fdhD – Sulfur carrier protein FdhD, Bacillus subtilis

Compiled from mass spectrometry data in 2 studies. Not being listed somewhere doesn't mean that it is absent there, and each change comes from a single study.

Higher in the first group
• 3% ethanol (60 min) vs untreated, in stressosome deletion strain [Bacillus subtilis PY79 cells with clean deletion of rsbRA-rsbS and all other stressosome components]: 2.3x (n=3)
• 3% ethanol (60 min) vs untreated, in rsbRA/rsbS stop-codon strain [Bacillus subtilis PY79 cells with stop codons in rsbRA and rsbS and deletion of other stressosome components]: 1.6x (n=3)

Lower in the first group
• 32 h vs 8 h of biofilm growth [pellicle biofilm of Bacillus subtilis NCIB 3610]: 3.7x (n=3)